NP-40-soluble proteome of human K562 cells before heat shock (rows 1–269 of 5395)

Human K562 chronic myeloid leukaemia cells were grown in light SILAC medium, then switched to heavy medium 90 minutes before heat treatment, so light-labelled proteins are those made before the medium switch. This sample was taken before the cells were split for heat or mock treatment. It was lysed in the mild detergent NP-40 and aggregates were filtered out, so it reflects the soluble pool of pre-existing proteins.

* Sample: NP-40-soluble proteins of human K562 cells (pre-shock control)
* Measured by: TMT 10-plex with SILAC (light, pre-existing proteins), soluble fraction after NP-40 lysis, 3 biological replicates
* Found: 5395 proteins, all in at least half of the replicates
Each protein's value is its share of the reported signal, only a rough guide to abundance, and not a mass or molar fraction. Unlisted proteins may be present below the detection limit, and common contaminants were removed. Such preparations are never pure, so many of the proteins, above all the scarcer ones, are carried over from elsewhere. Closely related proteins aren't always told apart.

1. Alpha-enolase (ENO1) [P06733]; 0.49%
2. Elongation factor 2 (EEF2) [P13639]; 0.42%
3. Heat shock cognate 71 kDa protein (HSPA8) [P11142]; 0.41%
4. DNA-dependent protein kinase catalytic subunit (PRKDC) [P78527]; 0.4%
5. Cytoplasmic dynein 1 heavy chain 1 (DYNC1H1) [Q14204]; 0.36%
6. T-complex protein 1 subunit theta (CCT8) [P50990]; 0.35%
7. Heat shock protein HSP 90-beta (HSP90AB1) [P08238]; 0.34%
8. Elongation factor 1-alpha 1 (EEF1A1) [P68104]; 0.33%
9. Fatty acid synthase (FASN) [P49327]; 0.33%
10. Heterogeneous nuclear ribonucleoprotein U (HNRNPU) [Q00839]; 0.3%
11. Filamin-A (FLNA) [P21333]; 0.3%
12. Nucleolin (NCL) [P19338]; 0.3%
13. Heat shock protein HSP 90-alpha (HSP90AA1) [P07900]; 0.3%
14. Leucine-rich PPR motif-containing protein, mitochondrial (LRPPRC) [P42704]; 0.28%
15. Stress-induced-phosphoprotein 1 (STIP1) [H0YGI8]; 0.28%
16. Fructose-bisphosphate aldolase A (ALDOA) [P04075]; 0.27%
17. Nucleoprotein TPR (TPR) [P12270]; 0.26%
18. Neuroblast differentiation-associated protein AHNAK (AHNAK) [Q09666]; 0.26%
19. Stress-70 protein, mitochondrial (HSPA9) [P38646]; 0.25%
20. 60 kDa heat shock protein, mitochondrial (HSPD1) [P10809]; 0.25%
21. Heterogeneous nuclear ribonucleoprotein M (HNRNPM) [M0QZM1]; 0.25%
22. Talin-1 (TLN1) [Q9Y490]; 0.24%
23. Malate dehydrogenase, mitochondrial (MDH2) [P40926]; 0.23%
24. Staphylococcal nuclease domain-containing protein 1 (SND1) [Q7KZF4]; 0.23%
25. Endoplasmic reticulum chaperone BiP (HSPA5) [P11021]; 0.22%
26. T-complex protein 1 subunit epsilon (CCT5) [P48643]; 0.22%
27. Peptidyl-prolyl cis-trans isomerase A (PPIA) [P62937]; 0.22%
28. Vinculin (VCL) [P18206]; 0.22%
29. Stalled ribosome sensor GCN1 (GCN1) [Q92616]; 0.22%
30. Transaldolase (TALDO1) [P37837]; 0.22%
31. Endoplasmin (HSP90B1) [P14625]; 0.21%
32. Protein disulfide-isomerase (P4HB) [P07237]; 0.21%
33. ATP synthase F(1) complex subunit alpha, mitochondrial (ATP5F1A) [P25705]; 0.2%
34. Pyruvate kinase PKM (PKM) [P14618]; 0.2%
35. Heterogeneous nuclear ribonucleoprotein K (HNRNPK) [P61978]; 0.2%
36. Clathrin heavy chain (CLTC) [A0A087WVQ6]; 0.2%
37. Heat shock 70 kDa protein 4 (HSPA4) [P34932]; 0.2%
38. Lupus La protein (SSB) [P05455]; 0.2%
39. Programmed cell death 6-interacting protein (PDCD6IP) [Q8WUM4]; 0.2%
40. T-complex protein 1 subunit delta (CCT4) [P50991]; 0.2%
41. T-complex protein 1 subunit beta (CCT2) [P78371]; 0.2%
42. Moesin (MSN) [P26038]; 0.2%
43. Heterogeneous nuclear ribonucleoproteins A2/B1 (HNRNPA2B1) [P22626]; 0.19%
44. Transitional endoplasmic reticulum ATPase (VCP) [P55072]; 0.19%
45. Proliferation-associated protein 2G4 (PA2G4) [Q9UQ80]; 0.19%
46. Heterogeneous nuclear ribonucleoproteins C1/C2 (HNRNPC) [B2R5W2]; 0.19%
47. T-complex protein 1 subunit gamma (CCT3) [P49368]; 0.18%
48. Alanine--tRNA ligase, cytoplasmic (AARS1) [P49588]; 0.18%
49. Eukaryotic translation initiation factor 3 subunit A (EIF3A) [Q14152]; 0.18%
50. Myosin-9 (MYH9) [P35579]; 0.18%
51. Bifunctional glutamate/proline--tRNA ligase (EPRS1) [P07814]; 0.18%
52. Phosphoglycerate kinase 1 (PGK1) [P00558]; 0.18%
53. Tyrosine--tRNA ligase, cytoplasmic (YARS1) [P54577]; 0.17%
54. T-complex protein 1 subunit eta (CCT7) [Q99832]; 0.17%
55. ATP-dependent RNA helicase A (DHX9) [Q08211]; 0.17%
56. ATP-citrate synthase (ACLY) [P53396]; 0.17%
57. Protein disulfide-isomerase A3 (PDIA3) [H7BZJ3]; 0.17%
58. Microtubule-associated protein (MAP4) [E7EVA0]; 0.17%
59. Heat shock 70 kDa protein 1B (HSPA1B) [A0A0G2JIW1]; 0.17%
60. Splicing factor, proline- and glutamine-rich (SFPQ) [P23246]; 0.17%
61. Heterogeneous nuclear ribonucleoprotein Q (SYNCRIP) [O60506]; 0.16%
62. E3 ubiquitin-protein ligase UBR4 (UBR4) [Q5T4S7]; 0.16%
63. Protein diaphanous homolog 1 (DIAPH1) [A0A0G2JH68]; 0.16%
64. T-complex protein 1 subunit alpha (TCP1) [F5H136]; 0.16%
65. Trifunctional purine biosynthetic protein adenosine-3 (GART) [P22102]; 0.16%
66. Myosin-10 (MYH10) [P35580]; 0.16%
67. Cytoskeleton-associated protein 5 (CKAP5) [Q14008]; 0.16%
68. X-ray repair cross-complementing protein 6 (XRCC6) [P12956]; 0.15%
69. Elongation factor 1-gamma (EEF1G) [P26641]; 0.15%
70. DNA repair protein RAD50 (RAD50) [C9JNH8]; 0.15%
71. Eukaryotic translation initiation factor 4 gamma 1 (EIF4G1) [E7EUU4]; 0.15%
72. Pre-mRNA-processing-splicing factor 8 (PRPF8) [Q6P2Q9]; 0.15%
73. DNA replication licensing factor MCM6 (MCM6) [Q14566]; 0.15%
74. T-complex protein 1 subunit zeta (CCT6A) [P40227]; 0.15%
75. U5 small nuclear ribonucleoprotein 200 kDa helicase (SNRNP200) [O75643]; 0.15%
76. Poly [ADP-ribose] polymerase 1 (PARP1) [P09874]; 0.15%
77. Heterogeneous nuclear ribonucleoprotein A1 (HNRNPA1) [P09651]; 0.15%
78. Protein disulfide-isomerase A4 (PDIA4) [P13667]; 0.14%
79. Importin subunit beta-1 (KPNB1) [Q14974]; 0.14%
80. Annexin A2 (ANXA2) [P07355]; 0.14%
81. Transcription intermediary factor 1-beta (TRIM28) [Q13263]; 0.14%
82. Non-POU domain-containing octamer-binding protein (NONO) [Q15233]; 0.14%
83. Isoleucine--tRNA ligase, cytoplasmic (IARS1) [P41252]; 0.14%
84. Annexin A1 (ANXA1) [P04083]; 0.14%
85. Structural maintenance of chromosomes protein 2 (SMC2) [O95347]; 0.14%
86. L-lactate dehydrogenase B chain (LDHB) [P07195]; 0.14%
87. Vimentin (VIM) [P08670]; 0.14%
88. Plectin (PLEC) [Q15149]; 0.14%
89. Filamin-B (FLNB) [O75369]; 0.14%
90. Nucleophosmin (NPM1) [P06748]; 0.13%
91. Prelamin-A/C (LMNA) [P02545]; 0.13%
92. ATP-dependent RNA helicase DDX3X (DDX3X) [A0A0D9SF53]; 0.13%
93. Treacle protein (TCOF1) [Q13428]; 0.13%
94. L-lactate dehydrogenase A chain (LDHA) [P00338]; 0.13%
95. Transketolase (TKT) [P29401]; 0.13%
96. Multifunctional protein CAD (CAD) [P27708]; 0.13%
97. DnaJ homolog subfamily C member 7 (DNAJC7) [Q99615]; 0.13%
98. Glucose-6-phosphate isomerase (GPI) [A0A0A0MTS2]; 0.13%
99. Structural maintenance of chromosomes protein 1A (SMC1A) [Q14683]; 0.13%
100. Matrin-3 (MATR3) [A8MXP9]; 0.13%
101. Ezrin (EZR) [E7EQR4]; 0.13%
102. Valine--tRNA ligase (VARS1) [P26640]; 0.13%
103. 6-phosphogluconate dehydrogenase, decarboxylating (PGD) [P52209]; 0.12%
104. Elongation factor Tu, mitochondrial (TUFM) [P49411]; 0.12%
105. Keratin, type II cytoskeletal 8 (KRT8) [P05787]; 0.12%
106. MICOS complex subunit MIC60 (IMMT) [Q16891]; 0.12%
107. Cofilin-1 (CFL1) [E9PS23]; 0.12%
108. Chloride intracellular channel protein 1 (CLIC1) [O00299]; 0.12%
109. DNA replication licensing factor MCM3 (MCM3) [P25205]; 0.12%
110. Alpha-actinin-4 (ACTN4) [O43707]; 0.12%
111. GMP synthase [glutamine-hydrolyzing] (GMPS) [P49915]; 0.12%
112. Histone H4 (H4C1) [P62805]; 0.12%
113. Malate dehydrogenase, cytoplasmic (MDH1) [P40925]; 0.12%
114. N-alpha-acetyltransferase 15, NatA auxiliary subunit (NAA15) [A0A0B4J1W3]; 0.12%
115. Glycine--tRNA ligase (GARS1) [P41250]; 0.12%
116. Splicing factor 3B subunit 2 (SF3B2) [A0A087WZZ5]; 0.12%
117. Hypoxia up-regulated protein 1 (HYOU1) [Q9Y4L1]; 0.12%
118. Calnexin (CANX) [P27824]; 0.11%
119. Peptidyl-prolyl cis-trans isomerase FKBP4 (FKBP4) [Q02790]; 0.11%
120. 26S proteasome non-ATPase regulatory subunit 2 (PSMD2) [Q13200]; 0.11%
121. DNA mismatch repair protein Msh6 (MSH6) [P52701]; 0.11%
122. Coatomer subunit alpha (COPA) [P53621]; 0.11%
123. Adenylyl cyclase-associated protein 1 (CAP1) [Q01518]; 0.11%
124. Fumarate hydratase, mitochondrial (FH) [P07954]; 0.11%
125. Nuclear migration protein nudC (NUDC) [Q9Y266]; 0.11%
126. Heat shock protein 75 kDa, mitochondrial (TRAP1) [Q12931]; 0.11%
127. E3 ubiquitin-protein ligase HUWE1 (HUWE1) [Q7Z6Z7]; 0.11%
128. Insulin-like growth factor 2 mRNA-binding protein 1 (IGF2BP1) [Q9NZI8]; 0.11%
129. Fascin (FSCN1) [Q16658]; 0.11%
130. Triosephosphate isomerase (TPI1) [P60174]; 0.11%
131. Protein RCC2 (RCC2) [Q9P258]; 0.11%
132. Exportin-1 (XPO1) [O14980]; 0.11%
133. Microtubule-actin cross-linking factor 1, isoforms 1/2/3/5 (MACF1) [E9PLY5]; 0.11%
134. Cold shock domain-containing protein E1 (CSDE1) [O75534]; 0.11%
135. Asparagine synthetase [glutamine-hydrolyzing] (ASNS) [P08243]; 0.11%
136. Bifunctional purine biosynthesis protein ATIC (ATIC) [P31939]; 0.11%
137. Aspartate--tRNA ligase, cytoplasmic (DARS) [C9JLC1]; 0.11%
138. Eukaryotic translation initiation factor 4B (EIF4B) [E7EX17]; 0.11%
139. Nuclear autoantigenic sperm protein (NASP) [H0YDS9]; 0.11%
140. Arginine--tRNA ligase, cytoplasmic (RARS1) [P54136]; 0.11%
141. Lysine--tRNA ligase (KARS1) [Q15046]; 0.11%
142. Large ribosomal subunit protein uL18 (RPL5) [P46777]; 0.11%
143. Eukaryotic translation initiation factor 3 subunit C-like protein (EIF3CL) [B5ME19]; 0.11%
144. Ribosome-binding protein 1 (RRBP1) [Q9P2E9]; 0.11%
145. Neutral alpha-glucosidase AB (GANAB) [Q14697]; 0.1%
146. Microtubule-associated protein 1B (MAP1B) [P46821]; 0.1%
147. Structural maintenance of chromosomes protein 3 (SMC3) [Q9UQE7]; 0.1%
148. Cullin-associated NEDD8-dissociated protein 1 (CAND1) [Q86VP6]; 0.1%
149. Ubiquitin-like modifier-activating enzyme 1 (UBA1) [P22314]; 0.1%
150. Small ribosomal subunit protein uS3 (RPS3) [P23396]; 0.1%
151. Ras GTPase-activating-like protein IQGAP1 (IQGAP1) [P46940]; 0.1%
152. Heterogeneous nuclear ribonucleoprotein F (HNRNPF) [P52597]; 0.1%
153. Splicing factor 3B subunit 1 (SF3B1) [O75533]; 0.1%
154. RuvB-like 2 (RUVBL2) [Q9Y230]; 0.1%
155. DNA replication licensing factor MCM5 (MCM5) [P33992]; 0.1%
156. E3 SUMO-protein ligase RanBP2 (RANBP2) [P49792]; 0.1%
157. Heat shock protein 105 kDa (HSPH1) [Q92598]; 0.1%
158. Exportin-2 (CSE1L) [P55060]; 0.1%
159. ATP-binding cassette sub-family E member 1 (ABCE1) [H0Y990]; 0.1%
160. Sodium/potassium-transporting ATPase subunit alpha-1 (ATP1A1) [P05023]; 0.1%
161. Trifunctional enzyme subunit alpha, mitochondrial (HADHA) [P40939]; 0.1%
162. Lamin-B1 (LMNB1) [P20700]; 0.099%
163. Spectrin alpha chain, erythrocytic 1 (SPTA1) [A0A087WZE4]; 0.099%
164. Probable ATP-dependent RNA helicase DDX5 (DDX5) [J3KTA4]; 0.099%
165. Dihydrolipoyl dehydrogenase, mitochondrial (DLD) [P09622]; 0.099%
166. Calreticulin (CALR) [P27797]; 0.098%
167. Probable ATP-dependent RNA helicase DDX46 (DDX46) [Q7L014]; 0.098%
168. Dolichyl-diphosphooligosaccharide--protein glycosyltransferase subunit 1 (RPN1) [P04843]; 0.097%
169. Leucine--tRNA ligase, cytoplasmic (LARS1) [Q9P2J5]; 0.097%
170. Structural maintenance of chromosomes protein (SMC4) [E9PD53]; 0.096%
171. Coatomer subunit delta (ARCN1) [P48444]; 0.096%
172. DNA replication licensing factor MCM2 (MCM2) [P49736]; 0.096%
173. RNA cytosine C(5)-methyltransferase NSUN2 (NSUN2) [Q08J23]; 0.095%
174. Superoxide dismutase [Cu-Zn] (SOD1) [P00441]; 0.095%
175. GTP-binding nuclear protein Ran (RAN) [B5MDF5]; 0.095%
176. X-ray repair cross-complementing protein 5 (XRCC5) [P13010]; 0.094%
177. Exosome RNA helicase MTR4 (MTREX) [P42285]; 0.094%
178. Polyadenylate-binding protein (PABPC1) [E7EQV3]; 0.094%
179. 14-3-3 protein epsilon (YWHAE) [P62258]; 0.094%
180. F-actin-capping protein subunit beta (CAPZB) [P47756]; 0.093%
181. Methionine--tRNA ligase, cytoplasmic (MARS1) [P56192]; 0.093%
182. Prohibitin-2 (PHB2) [Q99623]; 0.093%
183. Asparagine--tRNA ligase, cytoplasmic (NARS) [K7ENF0]; 0.092%
184. DNA replication licensing factor MCM4 (MCM4) [P33991]; 0.092%
185. 26S proteasome non-ATPase regulatory subunit 3 (PSMD3) [O43242]; 0.092%
186. DNA (cytosine-5)-methyltransferase 1 (DNMT1) [P26358]; 0.092%
187. Peptidyl-prolyl cis-trans isomerase B (PPIB) [P23284]; 0.092%
188. 26S proteasome regulatory subunit 4 (PSMC1) [P62191]; 0.091%
189. Cation-independent mannose-6-phosphate receptor (IGF2R) [P11717]; 0.091%
190. Eukaryotic translation initiation factor 5B (EIF5B) [A0A087WUT6]; 0.091%
191. DNA replication licensing factor MCM7 (MCM7) [P33993]; 0.091%
192. SERPINE1 mRNA-binding protein 1 (SERBP1) [Q8NC51]; 0.091%
193. Far upstream element-binding protein 2 (KHSRP) [Q92945]; 0.09%
194. Condensin complex subunit 1 (NCAPD2) [Q15021]; 0.09%
195. Small ribosomal subunit protein uS9 (RPS16) [P62249]; 0.09%
196. DNA topoisomerase 1 (TOP1) [P11387]; 0.09%
197. Adenosylhomocysteinase (AHCY) [P23526]; 0.089%
198. THO complex subunit 2 (THOC2) [Q8NI27]; 0.089%
199. General vesicular transport factor p115 (USO1) [O60763]; 0.089%
200. Keratin, type I cytoskeletal 18 (KRT18) [P05783]; 0.089%
201. Src substrate cortactin (CTTN) [Q14247]; 0.089%
202. Tryptophan--tRNA ligase, cytoplasmic (WARS1) [P23381]; 0.088%
203. Nuclear pore complex protein Nup214 (NUP214) [P35658]; 0.088%
204. ATP-dependent RNA helicase DDX1 (DDX1) [Q92499]; 0.087%
205. Nuclear pore complex protein Nup205 (NUP205) [Q92621]; 0.087%
206. 26S proteasome regulatory subunit 7 (PSMC2) [P35998]; 0.087%
207. DNA damage-binding protein 1 (DDB1) [Q16531]; 0.087%
208. Aspartate aminotransferase, mitochondrial (GOT2) [P00505]; 0.087%
209. 10 kDa heat shock protein, mitochondrial (HSPE1) [P61604]; 0.086%
210. Eukaryotic translation initiation factor 4H (EIF4H) [Q15056]; 0.086%
211. Threonine--tRNA ligase 1, cytoplasmic (TARS1) [P26639]; 0.086%
212. Nucleoside diphosphate kinase A (NME1) [P15531]; 0.085%
213. Heterogeneous nuclear ribonucleoprotein A3 (HNRNPA3) [P51991]; 0.084%
214. Stathmin (STMN1) [P16949]; 0.084%
215. Serrate RNA effector molecule homolog (SRRT) [Q9BXP5]; 0.084%
216. SUMO-activating enzyme subunit 2 (UBA2) [Q9UBT2]; 0.084%
217. Phenylalanine--tRNA ligase beta subunit (FARSB) [Q9NSD9]; 0.084%
218. Prohibitin 1 (PHB1) [P35232]; 0.083%
219. Interleukin enhancer-binding factor 3 (ILF3) [Q12906]; 0.083%
220. Nuclear mitotic apparatus protein 1 (NUMA1) [Q14980]; 0.083%
221. Nuclear pore membrane glycoprotein 210 (NUP210) [Q8TEM1]; 0.083%
222. Polyadenylate-binding protein 4 (PABPC4) [Q13310]; 0.082%
223. Plastin-2 (LCP1) [P13796]; 0.082%
224. C-1-tetrahydrofolate synthase, cytoplasmic (MTHFD1) [F5H2F4]; 0.082%
225. Multifunctional protein ADE2 (PAICS) [E9PBS1]; 0.082%
226. Large ribosomal subunit protein uL10 (RPLP0) [P05388]; 0.081%
227. Lamina-associated polypeptide 2, isoforms beta/gamma (TMPO) [H0YJH7]; 0.081%
228. WD repeat-containing protein 1 (WDR1) [O75083]; 0.081%
229. ATP synthase F(1) complex subunit beta, mitochondrial (ATP5F1B) [P06576]; 0.081%
230. Transcription elongation regulator 1 (TCERG1) [O14776]; 0.08%
231. Nuclear pore complex protein Nup93 (NUP93) [Q8N1F7]; 0.08%
232. Rho guanine nucleotide exchange factor 2 (ARHGEF2) [Q92974]; 0.08%
233. Inorganic pyrophosphatase (PPA1) [Q15181]; 0.08%
234. Peroxiredoxin-2 (PRDX2) [P32119]; 0.08%
235. Inosine-5'-monophosphate dehydrogenase 2 (IMPDH2) [H0Y4R1]; 0.079%
236. DNA mismatch repair protein Msh2 (MSH2) [P43246]; 0.079%
237. Serine/arginine-rich-splicing factor 1 (SRSF1) [J3KTL2]; 0.079%
238. Electron transfer flavoprotein subunit alpha, mitochondrial (ETFA) [P13804]; 0.079%
239. 26S proteasome non-ATPase regulatory subunit 1 (PSMD1) [A0A087WW66]; 0.079%
240. Profilin-1 (PFN1) [P07737]; 0.079%
241. Eukaryotic translation initiation factor 3 subunit B (EIF3B) [P55884]; 0.079%
242. Lon protease homolog, mitochondrial (LONP1) [K7EKE6]; 0.079%
243. Hexokinase-1 (HK1) [P19367]; 0.079%
244. Protein unc-45 homolog A (UNC45A) [Q9H3U1]; 0.078%
245. Annexin A5 (ANXA5) [P08758]; 0.078%
246. Eukaryotic translation initiation factor 3 subunit I (EIF3I) [Q13347]; 0.078%
247. Acetyl-CoA carboxylase 1 (ACACA) [Q13085]; 0.077%
248. Peroxiredoxin-6 (PRDX6) [P30041]; 0.077%
249. Transferrin receptor protein 1 (TFRC) [P02786]; 0.077%
250. Calcyclin-binding protein (CACYBP) [Q9HB71]; 0.077%
251. Kinectin (KTN1) [Q86UP2]; 0.077%
252. Glucose-6-phosphate 1-dehydrogenase (G6PD) [P11413]; 0.077%
253. Fermitin family homolog 3 (FERMT3) [Q86UX7]; 0.077%
254. Aconitate hydratase, mitochondrial (ACO2) [A2A274]; 0.076%
255. Basic leucine zipper and W2 domain-containing protein 2 (BZW2) [E7ETZ4]; 0.076%
256. Host cell factor 1 (HCFC1) [A6NEM2]; 0.076%
257. High density lipoprotein binding protein (Vigilin), isoform CRA_a (HDLBP) [A0A024R4E5]; 0.076%
258. Ran-specific GTPase-activating protein (RANBP1) [F6WQW2]; 0.075%
259. Heterogeneous nuclear ribonucleoprotein R (HNRNPR) [O43390]; 0.075%
260. 26S proteasome non-ATPase regulatory subunit 13 (PSMD13) [Q9UNM6]; 0.075%
261. Kinesin-like protein KIF2C (KIF2C) [Q99661]; 0.075%
262. Phosphoserine aminotransferase (PSAT1) [Q9Y617]; 0.075%
263. Serine hydroxymethyltransferase, mitochondrial (SHMT2) [P34897]; 0.075%
264. Splicing factor 3B subunit 3 (SF3B3) [Q15393]; 0.074%
265. Glutathione S-transferase omega-1 (GSTO1) [P78417]; 0.074%
266. Double-stranded RNA-specific adenosine deaminase (ADAR) [P55265]; 0.074%
267. Eukaryotic translation initiation factor 2 subunit 3 (EIF2S3) [P41091]; 0.073%
268. 14-3-3 protein zeta/delta (YWHAZ) [P63104]; 0.073%
269. Far upstream element-binding protein 1 (FUBP1) [Q96AE4]; 0.073%

Values are each protein's share of the total soluble signal, not absolute amounts. Glycolytic enzymes (ENO1, ALDOA, PKM), translation factors (EEF2, EEF1A1) and chaperones (HSPA8, HSP90AA1, HSP90AB1 and the CCT subunits) lead the list, as expected for a fast-growing cell line. Very large proteins such as PRKDC, DYNC1H1 and AHNAK may rank higher than their molar amount because summed reporter signal grows with the number of peptides detected.